**BT_2676a (DUF4377 domain-containing protein), Bacteroides thetaiotaomicron**

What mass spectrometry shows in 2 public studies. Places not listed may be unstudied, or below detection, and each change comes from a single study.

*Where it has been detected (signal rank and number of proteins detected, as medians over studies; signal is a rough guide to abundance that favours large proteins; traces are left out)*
- cultured cells  #1100 of 2200 (1 study)

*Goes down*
- glucose-6-phosphate dehydrogenase (BT1221) deletion vs wild type — outer membrane vesicles from cultures of Bacteroides thetaiotaomicron VPI-5482 — quantified only in wild type (n=5)
- BT1221 (G6PDH) deletion vs wild type — whole cells of Bacteroides thetaiotaomicron VPI-5482 — quantified only in wild type (n=6)
- rokA (glucokinase) deletion vs wild type — whole cells of Bacteroides thetaiotaomicron VPI-5482 — quantified only in wild type (n=5)
- rokA deletion in ppGpp0 background vs ppGpp0 alone — whole cells of Bacteroides thetaiotaomicron VPI-5482 — 1.6x (n=6)